**APOE Apolipoprotein E, Chlorocebus sabaeus [A0A0D9S1R0]**

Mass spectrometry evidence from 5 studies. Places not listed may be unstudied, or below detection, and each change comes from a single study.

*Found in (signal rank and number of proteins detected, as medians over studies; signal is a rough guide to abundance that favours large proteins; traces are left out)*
Vero E6 cells (Chlorocebus sabaeus with Severe acute respiratory syndrome coronavirus 2)  #1700 of 4300 (5 studies, 650 to 3000)
Vero E6 cells  #2000 of 4000 (3 studies, 820 to 2000)

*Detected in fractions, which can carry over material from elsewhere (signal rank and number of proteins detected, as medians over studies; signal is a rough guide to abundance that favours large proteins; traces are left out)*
virions (Severe acute respiratory syndrome coronavirus 2 with Chlorocebus sabaeus)  #640 of 3100 (1 study)

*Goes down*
Vero E6 African green monkey kidney cells | SARS-CoV-2 infection (24 h) vs mock | 1.5-fold (n=3)